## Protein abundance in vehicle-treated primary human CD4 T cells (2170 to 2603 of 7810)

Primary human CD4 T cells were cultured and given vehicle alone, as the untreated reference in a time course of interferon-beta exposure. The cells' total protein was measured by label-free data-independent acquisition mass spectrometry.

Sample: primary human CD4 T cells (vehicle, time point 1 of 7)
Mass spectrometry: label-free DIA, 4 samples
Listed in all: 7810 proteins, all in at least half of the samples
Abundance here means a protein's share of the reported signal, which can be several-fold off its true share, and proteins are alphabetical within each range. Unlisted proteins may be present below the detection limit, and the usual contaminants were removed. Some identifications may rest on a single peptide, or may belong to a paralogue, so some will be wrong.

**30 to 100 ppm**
AAAS (Aladin)
AACS (Acetoacetyl-CoA synthetase)
AARSD1 (Alanyl-tRNA editing protein Aarsd1)
ABHD14B (Putative protein-lysine deacylase ABHD14B)
ACADSB (Short/branched chain specific acyl-CoA dehydrogenase, mitochondrial)
ACO1 (Cytoplasmic aconitate hydratase)
ACSS2 (Acetyl-coenzyme A synthetase, cytoplasmic)
ACTN2 (Alpha-actinin-2)
ACTR1B (Beta-centractin)
ACY1 (Aminoacylase-1)
ADAM10 (Disintegrin and metalloproteinase domain-containing protein 10)
ADISSP (Adipose-secreted signaling protein)
ADPRS (ADP-ribosylhydrolase ARH3)
AFG3L2 (Mitochondrial inner membrane m-AAA protease component AFG3L2)
AGAP2 (Arf-GAP with GTPase, ANK repeat and PH domain-containing protein 2)
AGPAT1 (1-acyl-sn-glycerol-3-phosphate acyltransferase alpha)
AGTRAP (Type-1 angiotensin II receptor-associated protein)
AHCTF1 (Protein ELYS)
AKAP13 (A-kinase anchor protein 13)
ALKBH5 (RNA demethylase ALKBH5)
AMPD2 (AMP deaminase 2)
ANKFY1 (Rabankyrin-5)
ANKZF1 (tRNA endonuclease ANKZF1)
AP1G1 (AP-1 complex subunit gamma-1)
AP2M1 (AP-2 complex subunit mu)
AP3M1 (AP-3 complex subunit mu-1)
AQR (RNA helicase aquarius)
ARGLU1 (Arginine and glutamate-rich protein 1)
ARHGAP18 (Rho GTPase-activating protein 18)
ARHGEF4 (Rho guanine nucleotide exchange factor 4)
ASH2L (Set1/Ash2 histone methyltransferase complex subunit ASH2)
ASMTL (Probable bifunctional dTTP/UTP pyrophosphatase/methyltransferase protein)
ATG4B (Cysteine protease ATG4B)
ATG5 (Autophagy protein 5)
ATL3 (Atlastin-3)
ATM (Serine-protein kinase ATM)
ATP2A1 (Sarcoplasmic/endoplasmic reticulum calcium ATPase 1)
ATP6V1H (V-type proton ATPase subunit H)
BAG5 (BAG family molecular chaperone regulator 5)
BCKDHA (2-oxoisovalerate dehydrogenase subunit alpha, mitochondrial)
BCL2 (Apoptosis regulator Bcl-2)
BCL2L13 (Bcl-2-like protein 13)
BID (BH3-interacting domain death agonist)
BLVRB (Flavin reductase (NADPH))
BMS1 (Ribosome biogenesis protein BMS1 homolog)
BORCS5 (BLOC-1-related complex subunit 5)
BPNT1 (3'(2'),5'-bisphosphate nucleotidase 1)
BRI3BP (BRI3-binding protein)
BRK1 (Protein BRICK1)
BTF3L4 (Transcription factor BTF3 homolog 4)
BYSL (Bystin)
C2CD5 (C2 domain-containing protein 5)
CARD11 (Caspase recruitment domain-containing protein 11)
CC2D1A (Coiled-coil and C2 domain-containing protein 1A)
CCDC124 (Coiled-coil domain-containing protein 124)
CCDC171 (Coiled-coil domain-containing protein 171)
CCDC43 (Coiled-coil domain-containing protein 43)
CCDC83 (Coiled-coil domain-containing protein 83)
CCL5 (C-C motif chemokine 5)
CCM2 (Cerebral cavernous malformations 2 protein)
CD55 (Complement decay-accelerating factor)
CD7 (T-cell antigen CD7)
CD82 (CD82 antigen)
CDC16 (Cell division cycle protein 16 homolog)
CDC27 (Cell division cycle protein 27 homolog)
CEBPZ (CCAAT/enhancer-binding protein zeta)
CFAP45 (Cilia- and flagella-associated protein 45)
CHD3 (Chromodomain-helicase-DNA-binding protein 3)
CIAO1 (Probable cytosolic iron-sulfur protein assembly protein CIAO1)
CLPX (ATP-dependent clpX-like chaperone, mitochondrial)
CLUH (Clustered mitochondria protein homolog)
CNOT6L (CCR4-NOT transcription complex subunit 6-like)
CNOT9 (CCR4-NOT transcription complex subunit 9)
COMMD10 (COMM domain-containing protein 10)
COPS7B (COP9 signalosome complex subunit 7b)
CORO1C (Coronin-1C)
COX7B (Cytochrome c oxidase subunit 7B, mitochondrial)
CPT1A (Carnitine O-palmitoyltransferase 1, liver isoform)
CREB1 (Cyclic AMP-responsive element-binding protein 1)
CRNKL1 (Crooked neck-like protein 1)
CSNK1A1 (Casein kinase I isoform alpha)
CTR9 (RNA polymerase-associated protein CTR9 homolog)
CUL4B (Cullin-4B)
DCAF7 (DDB1- and CUL4-associated factor 7)
DCTN3 (Dynactin subunit 3)
DCTN4 (Dynactin subunit 4)
DCTN6 (Dynactin subunit 6)
DCXR (L-xylulose reductase)
DDX56 (Probable ATP-dependent RNA helicase DDX56)
DENND1B (DENN domain-containing protein 1B)
DERA (Deoxyribose-phosphate aldolase)
DHX16 (Pre-mRNA-splicing factor ATP-dependent RNA helicase DHX16)
DHX30 (ATP-dependent RNA helicase DHX30)
DHX36 (ATP-dependent DNA/RNA helicase DHX36)
DIMT1 (Dimethyladenosine transferase)
DNAJB6 (DnaJ homolog subfamily B member 6)
DNAJC11 (DnaJ homolog subfamily C member 11)
DNAJC13 (DnaJ homolog subfamily C member 13)
DNMBP (Dynamin-binding protein)
DOHH (Deoxyhypusine hydroxylase)
DPF2 (Zinc finger protein ubi-d4)
DPP9 (Dipeptidyl peptidase 9)
DPY30 (Protein dpy-30 homolog)
DRAP1 (Dr1-associated corepressor)
DRG2 (Developmentally-regulated GTP-binding protein 2)
EED (Polycomb protein EED)
EIF2B2 (Translation initiation factor eIF2B subunit beta)
EIF2B4 (Translation initiation factor eIF2B subunit delta)
EIF4A2 (Eukaryotic initiation factor 4A-II)
ELAC2 (Zinc phosphodiesterase ELAC protein 2)
ELAVL4 (ELAV-like protein 4)
EMB (Embigin)
EMC2 (ER membrane protein complex subunit 2)
EMC4 (ER membrane protein complex subunit 4)
EML3 (Echinoderm microtubule-associated protein-like 3)
ENY2 (Transcription and mRNA export factor ENY2)
EPB41L2 (Band 4.1-like protein 2)
EPHB2/EPHA7 (Ephrin type-B receptor 2)
EXOSC1 (Exosome complex component CSL4)
EXOSC2 (Exosome complex component RRP4)
EXOSC3 (Exosome complex component RRP40)
EXOSC7 (Exosome complex component RRP42)
EXOSC8 (Exosome complex component RRP43)
FAS (Tumor necrosis factor receptor superfamily member 6)
FASTKD5 (FAST kinase domain-containing protein 5, mitochondrial)
FCHO1 (F-BAR domain only protein 1)
FDXR (NADPH:adrenodoxin oxidoreductase, mitochondrial)
FKBP15 (FK506-binding protein 15)
FOXK1 (Forkhead box protein K1)
FOXRED1 (FAD-dependent oxidoreductase domain-containing protein 1)
FRG1 (Protein FRG1)
FTO (Alpha-ketoglutarate-dependent dioxygenase FTO)
FUBP3 (Far upstream element-binding protein 3)
FXR1 (RNA-binding protein FXR1)
FYTTD1 (UAP56-interacting factor)
G3BP2 (Ras GTPase-activating protein-binding protein 2)
GAR1 (H/ACA ribonucleoprotein complex subunit 1)
GCLM (Glutamate--cysteine ligase regulatory subunit)
GEMIN5 (Gem-associated protein 5)
GGT1 (Glutathione hydrolase 1 proenzyme)
GHITM (Growth hormone-inducible transmembrane protein)
GIGYF2 (GRB10-interacting GYF protein 2)
GLG1 (Golgi apparatus protein 1)
GLRX5 (Glutaredoxin-related protein 5, mitochondrial)
GNAQ (Guanine nucleotide-binding protein G(q) subunit alpha)
GNE (Bifunctional UDP-N-acetylglucosamine 2-epimerase/N-acetylmannosamine kinase)
GPD1L (Glycerol-3-phosphate dehydrogenase 1-like protein)
GPKOW (G-patch domain and KOW motifs-containing protein)
GPX1 (Glutathione peroxidase 1)
GPX4 (Phospholipid hydroperoxide glutathione peroxidase GPX4)
GRIPAP1 (GRIP1-associated protein 1)
GRK6 (G protein-coupled receptor kinase 6)
GRSF1 (G-rich sequence factor 1)
GRWD1 (Glutamate-rich WD repeat-containing protein 1)
GSTM1 (Glutathione S-transferase Mu 1)
GTF2F2 (General transcription factor IIF subunit 2)
GTF3C4 (General transcription factor 3C polypeptide 4)
GTF3C5 (General transcription factor 3C polypeptide 5)
GUK1 (Guanylate kinase)
GYS1 (Glycogen [starch] synthase, muscle)
GZMB (Granzyme B)
H1-0 (Histone H1.0)
H2AZ1/H2AZ2 (Histone H2A.Z)
HDAC7 (Histone deacetylase 7)
HEBP2 (Heme-binding protein 2)
HERC4 (Probable E3 ubiquitin-protein ligase HERC4)
HGH1 (Protein HGH1 homolog)
HGS (Hepatocyte growth factor-regulated tyrosine kinase substrate)
HIKESHI (Protein Hikeshi)
HIRIP3 (HIRA-interacting protein 3)
HK2 (Hexokinase-2)
HLA-F (HLA class I histocompatibility antigen, alpha chain F)
HMGCL (Hydroxymethylglutaryl-CoA lyase, mitochondrial)
HNRNPLL (Heterogeneous nuclear ribonucleoprotein L-like)
HOOK3 (Protein Hook homolog 3)
HPF1 (Histone PARylation factor 1)
HSPB1 (Heat shock protein beta-1)
HTT (Huntingtin)
HUS1 (Checkpoint protein HUS1)
ICAM1 (Intercellular adhesion molecule 1)
IER3IP1 (Immediate early response 3-interacting protein 1)
IFT27 (Intraflagellar transport protein 27 homolog)
IKBKB (Inhibitor of nuclear factor kappa-B kinase subunit beta)
IKBKG (NF-kappa-B essential modulator)
IL2RA (Interleukin-2 receptor subunit alpha)
IL2RG (Cytokine receptor common subunit gamma)
INPPL1 (Phosphatidylinositol 3,4,5-trisphosphate 5-phosphatase 2)
INTS11 (Integrator complex subunit 11)
INTS13 (Integrator complex subunit 13)
IPO8 (Importin-8)
IRGQ (Immunity-related GTPase family Q protein)
ITGA5 (Integrin alpha-5)
ITGAM (Integrin alpha-M)
JAK3 (Tyrosine-protein kinase JAK3)
KDM1A (Lysine-specific histone demethylase 1A)
KDM2A (Lysine-specific demethylase 2A)
KDM5C (Lysine-specific demethylase 5C)
KGD4 (Alpha-ketoglutarate dehydrogenase component 4)
KIF11 (Kinesin-like protein KIF11)
KPNA1 (Importin subunit alpha-5)
KRR1 (KRR1 small subunit processome component homolog)
LAIR1 (Leukocyte-associated immunoglobulin-like receptor 1)
LAMP2 (Lysosome-associated membrane glycoprotein 2)
LAMTOR2 (Ragulator complex protein LAMTOR2)
LAMTOR3 (Ragulator complex protein LAMTOR3)
LARP4B (La-related protein 4B)
LCLAT1 (Lysocardiolipin acyltransferase 1)
LDAH (Lipid droplet-associated hydrolase)
LEO1 (RNA polymerase-associated protein LEO1)
LIME1 (Lck-interacting transmembrane adapter 1)
LPA (Apolipoprotein(a))
LRWD1 (Leucine-rich repeat and WD repeat-containing protein 1)
LSS (Lanosterol synthase)
MALT1 (Mucosa-associated lymphoid tissue lymphoma translocation protein 1)
MAP1S (Microtubule-associated protein 1S)
MAP2K2 (Dual specificity mitogen-activated protein kinase kinase 2)
MAP4K1 (Mitogen-activated protein kinase kinase kinase kinase 1)
MAPK13 (Mitogen-activated protein kinase 13)
MAPK14 (Mitogen-activated protein kinase 14)
MAPKAPK3 (MAP kinase-activated protein kinase 3)
MARK2 (Serine/threonine-protein kinase MARK2)
MARK3 (MAP/microtubule affinity-regulating kinase 3)
MBOAT7 (Membrane-bound acylglycerophosphatidylinositol O-acyltransferase MBOAT7)
MED10 (Mediator of RNA polymerase II transcription subunit 10)
MFAP1 (Microfibrillar-associated protein 1)
MGAT1 (Alpha-1,3-mannosyl-glycoprotein 2-beta-N-acetylglucosaminyltransferase)
MICOS10 (MICOS complex subunit MIC10)
MIEN1 (Migration and invasion enhancer 1)
MKRN2 (E3 ubiquitin-protein ligase makorin-2)
MORC3 (MORC family CW-type zinc finger protein 3)
MPST (3-mercaptopyruvate sulfurtransferase)
MRPL19 (Large ribosomal subunit protein bL19m)
MRPL38 (Large ribosomal subunit protein mL38)
MRPL45 (Large ribosomal subunit protein mL45)
MRPL49 (Large ribosomal subunit protein mL49)
MRPL50 (Large ribosomal subunit protein mL50)
MRPL53 (Large ribosomal subunit protein mL53)
MRPL54 (Large ribosomal subunit protein mL54)
MRPS11 (Small ribosomal subunit protein uS11m)
MRPS18B (Small ribosomal subunit protein mS40)
MRPS6 (Small ribosomal subunit protein bS6m)
MRPS7 (Small ribosomal subunit protein uS7m)
MRPS9 (Small ribosomal subunit protein uS9m)
MSI2 (RNA-binding protein Musashi homolog 2)
MTX1 (Metaxin-1)
NAA10 (N-alpha-acetyltransferase 10)
NAPG (Gamma-soluble NSF attachment protein)
NAT10 (RNA cytidine acetyltransferase)
NCBP3 (Nuclear cap-binding protein subunit 3)
NDUFA3 (NADH dehydrogenase [ubiquinone] 1 alpha subcomplex subunit 3)
NDUFA7 (NADH dehydrogenase [ubiquinone] 1 alpha subcomplex subunit 7)
NDUFB1 (NADH dehydrogenase [ubiquinone] 1 beta subcomplex subunit 1)
NDUFB9 (NADH dehydrogenase [ubiquinone] 1 beta subcomplex subunit 9)
NDUFS5 (NADH dehydrogenase [ubiquinone] iron-sulfur protein 5)
NELFB (Negative elongation factor B)
NELFE (Negative elongation factor E)
NFYB (Nuclear transcription factor Y subunit beta)
NHLRC2 (NHL repeat-containing protein 2)
NIBAN2 (Protein Niban 2)
NIF3L1 (NIF3-like protein 1)
NIPSNAP2 (Protein NipSnap homolog 2)
NIT1 (Deaminated glutathione amidase)
NOP9 (Nucleolar protein 9)
NPC1 (NPC intracellular cholesterol transporter 1)
NRBP1 (Nuclear receptor-binding protein)
NSA2 (Ribosome biogenesis protein NSA2 homolog)
NSD3 (Histone-lysine N-methyltransferase NSD3)
NTPCR (Cancer-related nucleoside-triphosphatase)
NUBP2 (Cytosolic Fe-S cluster assembly factor NUBP2)
NUP188 (Nucleoporin NUP188)
OPA1 (Dynamin-like GTPase OPA1, mitochondrial)
PALS2 (Protein PALS2)
PANK4 (4'-phosphopantetheine phosphatase)
PARN (Poly(A)-specific ribonuclease PARN)
PARP10 (Protein mono-ADP-ribosyltransferase PARP10)
PARP9 (Protein mono-ADP-ribosyltransferase PARP9)
PAXBP1 (PAX3- and PAX7-binding protein 1)
PBRM1 (Protein polybromo-1)
PDPR (Pyruvate dehydrogenase phosphatase regulatory subunit, mitochondrial)
PDXDC1 (Pyridoxal-dependent decarboxylase domain-containing protein 1)
PDXK (Pyridoxal kinase)
PEF1 (Peflin)
PGP (Glycerol-3-phosphate phosphatase)
PHF23 (PHD finger protein 23)
PIH1D1 (PIH1 domain-containing protein 1)
PIK3C3 (Phosphatidylinositol 3-kinase catalytic subunit type 3)
PITHD1 (PITH domain-containing protein 1)
PLAA (Phospholipase A-2-activating protein)
PLEKHA2 (Pleckstrin homology domain-containing family A member 2)
PLEKHO2 (Pleckstrin homology domain-containing family O member 2)
PLGRKT (Plasminogen receptor (KT))
PMPCA (Mitochondrial-processing peptidase subunit alpha)
PMPCB (Mitochondrial-processing peptidase subunit beta)
PNKP (Bifunctional polynucleotide phosphatase/kinase)
POLD2 (DNA polymerase delta subunit 2)
POLDIP2 (Polymerase delta-interacting protein 2)
POLR1B (DNA-directed RNA polymerase I subunit RPA2)
PPIP5K2 (Inositol hexakisphosphate and diphosphoinositol-pentakisphosphate kinase 2)
PPP1R11 (E3 ubiquitin-protein ligase PPP1R11)
PPP2R5E (Serine/threonine-protein phosphatase 2A 56 kDa regulatory subunit epsilon isoform)
PPP3CA (Protein phosphatase 3 catalytic subunit alpha)
PPWD1 (Peptidylprolyl isomerase domain and WD repeat-containing protein 1)
PRF1 (Perforin-1)
PRKAR2A (cAMP-dependent protein kinase type II-alpha regulatory subunit)
PRKCD (Protein kinase C delta type)
PRKRA (Interferon-inducible double-stranded RNA-dependent protein kinase activator A)
PRPF38B (Pre-mRNA-splicing factor 38B)
PSMG2 (Proteasome assembly chaperone 2)
PTPRA (Receptor-type tyrosine-protein phosphatase alpha)
PURA (Transcriptional activator protein Pur-alpha)
PWP2 (Periodic tryptophan protein 2 homolog)
PYCR2 (Pyrroline-5-carboxylate reductase 2)
PYGM (Glycogen phosphorylase, muscle form)
QKI (KH domain-containing RNA-binding protein QKI)
QRICH1 (Transcriptional regulator QRICH1)
RAB29 (Ras-related protein Rab-7L1)
RAP2A (Ras-related protein Rap-2a)
RBM15 (RNA-binding protein 15)
RBM27 (RNA-binding protein 27)
RBM28 (RNA-binding protein 28)
RBM5 (RNA-binding protein 5)
RBPJ (Recombining binding protein suppressor of hairless)
RDH11 (Retinol dehydrogenase 11)
REL (Proto-oncogene c-Rel)
RHOT2 (Mitochondrial Rho GTPase 2)
RIF1 (Telomere-associated protein RIF1)
RMC1 (Regulator of MON1-CCZ1 complex)
RMDN1 (Regulator of microtubule dynamics protein 1)
RNASEH2B (Ribonuclease H2 subunit B)
RNF20 (E3 ubiquitin-protein ligase BRE1A)
RNF40 (E3 ubiquitin-protein ligase BRE1B)
RPL39/RPL39P5 (Large ribosomal subunit protein eL39)
RPS4Y1 (Small ribosomal subunit protein eS4, Y isoform 1)
RPS6KA1 (Ribosomal protein S6 kinase alpha-1)
RPS6KB1 (Ribosomal protein S6 kinase beta-1)
RRAGA (Ras-related GTP-binding protein A)
RRAGD (Ras-related GTP-binding protein D)
RRM2B (Ribonucleoside-diphosphate reductase subunit M2 B)
RRP1 (Ribosomal RNA processing protein 1 homolog A)
S100A10 (Protein S100-A10)
S1PR4 (Sphingosine 1-phosphate receptor 4)
SARS2 (Serine--tRNA ligase, mitochondrial)
SDF2L1 (Stromal cell-derived factor 2-like protein 1)
SEC24A (Protein transport protein Sec24A)
SEC24B (Protein transport protein Sec24B)
SEC24D (Protein transport protein Sec24D)
SEC61A1 (Protein transport protein Sec61 subunit alpha isoform 1)
SEC63 (Translocation protein SEC63 homolog)
SETD3 (Actin-histidine N-methyltransferase)
SFT2D2 (Vesicle transport protein SFT2B)
SGTB (Small glutamine-rich tetratricopeptide repeat-containing protein beta)
SH2D2A (SH2 domain-containing protein 2A)
SHOC2 (Leucine-rich repeat protein SHOC-2)
SKIC8 (Superkiller complex protein 8)
SLC25A13 (Electrogenic aspartate/glutamate antiporter SLC25A13, mitochondrial)
SLC25A20 (Mitochondrial carnitine/acylcarnitine carrier protein)
SLC25A22 (Mitochondrial glutamate carrier 1)
SLTM (SAFB-like transcription modulator)
SMAD3 (Mothers against decapentaplegic homolog 3)
SMARCB1 (SWI/SNF-related matrix-associated actin-dependent regulator of chromatin subfamily B member 1)
SMARCE1 (SWI/SNF-related matrix-associated actin-dependent regulator of chromatin subfamily E member 1)
SMN1 (Survival motor neuron protein)
SNAP29 (Synaptosomal-associated protein 29)
SNX18 (Sorting nexin-18)
SORL1 (Sortilin-related receptor)
SP140 (Nuclear body protein SP140)
SPAG9 (C-Jun-amino-terminal kinase-interacting protein 4)
SPCS2 (Signal peptidase complex subunit 2)
SPTLC2 (Serine palmitoyltransferase 2)
SQSTM1 (Sequestosome-1)
SRPK2 (SRSF protein kinase 2)
SRSF10 (Serine/arginine-rich splicing factor 10)
SSNA1 (Microtubule nucleation factor SSNA1)
SSU72 (RNA polymerase II subunit A C-terminal domain phosphatase SSU72)
STAG1 (Cohesin subunit SA-1)
STAT6 (Signal transducer and activator of transcription 6)
STAU1 (Double-stranded RNA-binding protein Staufen homolog 1)
STX3 (Syntaxin-3)
SUPT4H1 (Transcription elongation factor SPT4)
SYNE1 (Nesprin-1)
SYNGR2 (Synaptogyrin-2)
TAB1 (TGF-beta-activated kinase 1 and MAP3K7-binding protein 1)
TBC1D2B (TBC1 domain family member 2B)
TBCE (Tubulin-specific chaperone E)
TCF7 (Transcription factor 7)
TEX10 (Testis-expressed protein 10)
TFCP2 (Alpha-globin transcription factor CP2)
TFG (Protein TFG)
THG1L (Probable tRNA(His) guanylyltransferase)
THUMPD1 (THUMP domain-containing protein 1)
TIMM8A (Mitochondrial import inner membrane translocase subunit Tim8 A)
TMEM30A (Cell cycle control protein 50A)
TMUB1 (Transmembrane and ubiquitin-like domain-containing protein 1)
TMX2 (Thioredoxin-related transmembrane protein 2)
TOMM34 (Mitochondrial import receptor subunit TOM34)
TRAPPC3 (Trafficking protein particle complex subunit 3)
TRAPPC4 (Trafficking protein particle complex subunit 4)
TRIM22 (E3 ubiquitin-protein ligase TRIM22)
TUBGCP2 (Gamma-tubulin complex component 2)
TXLNA (Alpha-taxilin)
TXNDC12 (Thioredoxin domain-containing protein 12)
UBA3 (NEDD8-activating enzyme E1 catalytic subunit)
UBA5 (Ubiquitin-like modifier-activating enzyme 5)
UBAP2 (Ubiquitin-associated protein 2)
UBE2O ((E3-independent) E2 ubiquitin-conjugating enzyme)
UBE2Z (Ubiquitin-conjugating enzyme E2 Z)
UBR7 (Putative E3 ubiquitin-protein ligase UBR7)
UBXN7 (UBX domain-containing protein 7)
UQCR11 (Cytochrome b-c1 complex subunit 10)
USF1 (Upstream stimulatory factor 1)
USP4 (Ubiquitin carboxyl-terminal hydrolase 4)
UTP18 (U3 small nucleolar RNA-associated protein 18 homolog)
VAC14 (Protein VAC14 homolog)
VPS33A (Vacuolar protein sorting-associated protein 33A)
VPS4A (Vacuolar protein sorting-associated protein 4A)
WASH3P/WASH2P (Putative WAS protein family homolog 3)
WASHC2A (WASH complex subunit 2A)
WASHC4 (WASH complex subunit 4)
WDR11 (WD repeat-containing protein 11)
WDR18 (WD repeat-containing protein 18)
WDR43 (WD repeat-containing protein 43)
WDR82 (WD repeat-containing protein 82)
WTAP (Pre-mRNA-splicing regulator WTAP)
XPO5 (Exportin-5)
YIPF5 (Protein YIPF5)
YME1L1 (ATP-dependent zinc metalloprotease YME1L1)
YTHDF3 (YTH domain-containing family protein 3)
ZC3H14 (Zinc finger CCCH domain-containing protein 14)
ZC3H4 (Zinc finger CCCH domain-containing protein 4)
ZFR (Zinc finger RNA-binding protein)
ZNF326 (DBIRD complex subunit ZNF326)
ZNF428 (Zinc finger protein 428)
ZW10 (Centromere/kinetochore protein zw10 homolog)
ZZEF1 (Zinc finger ZZ-type and EF-hand domain-containing protein 1)